**HSPA6 – Heat shock protein family A (Hsp70) member 6, Bos taurus**

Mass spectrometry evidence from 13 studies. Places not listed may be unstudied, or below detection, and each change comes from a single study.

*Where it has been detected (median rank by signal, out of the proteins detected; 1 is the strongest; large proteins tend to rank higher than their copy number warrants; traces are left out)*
skeletal muscle: #160 of 940 (1 study)
submandibular gland: #340 of 3100 (1 study)
longissimus thoracis muscle: #270 of 600 (1 study)
sperm: #1000 of 2100 (2 studies, 490 to 1600)
embryo: #1200 of 1700 (1 study)
rumen epithelium: #1900 of 3000 (1 study)
kidney: #2600 of 5200 (1 study)

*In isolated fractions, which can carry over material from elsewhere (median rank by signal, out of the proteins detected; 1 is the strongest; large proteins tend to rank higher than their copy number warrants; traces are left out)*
oviduct, decellularized extracellular matrix: #63 of 2500 (1 study)
ovarian cortex, decellularized extracellular matrix: #88 of 1900 (1 study)
endometrium, decellularized extracellular matrix: #94 of 1900 (1 study)
ovarian medulla, decellularized extracellular matrix: #100 of 2200 (1 study)
blood serum, filter-retained particles: #130 of 1100 (1 study)
lens cortex, insoluble fraction: #330 of 1200 (1 study)
heart, mitochondria: #590 of 3500 (1 study)
seminal plasma, extracellular vesicles: #510 of 1800 (1 study)
rod outer segments, membranes: #830 of 2900 (1 study)

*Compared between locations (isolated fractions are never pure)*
endometrium vs oviduct — Bos taurus decellularized extracellular matrix — 1.9× lower (n=10)